CALB2 VOC domain-containing protein, Felis catus

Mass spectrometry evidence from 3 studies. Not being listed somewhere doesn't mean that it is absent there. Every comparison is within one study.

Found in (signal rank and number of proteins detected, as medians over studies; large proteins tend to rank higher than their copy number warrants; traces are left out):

- renal medulla | rank 460 of 2400 (1 study)
- renal cortex | rank 550 of 2600 (1 study)
- brain | rank 490 of 1300 (1 study)
- oocytes | rank 2000 of 3200 (1 study)